Zfp281, Zinc finger protein 281, Rattus norvegicus

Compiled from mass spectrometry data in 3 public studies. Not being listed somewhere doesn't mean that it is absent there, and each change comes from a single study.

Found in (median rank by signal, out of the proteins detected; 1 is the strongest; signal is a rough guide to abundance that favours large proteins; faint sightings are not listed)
* heart primordium — no. 2600 of 7200 (1 study)
* primitive heart tube — no. 3300 of 7100 (1 study)
* INS-1E cells — no. 6800 of 10000 (1 study)

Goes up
* bile acid diet (1% w/w, 10 days) vs control diet, in colonic epithelial cells isolated from male Wistar Munich rats: 1.4x (n=5)

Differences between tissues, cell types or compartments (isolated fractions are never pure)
* nucleus vs total lysate, in Rattus norvegicus INS-1E cells: 3.4x higher (n=3)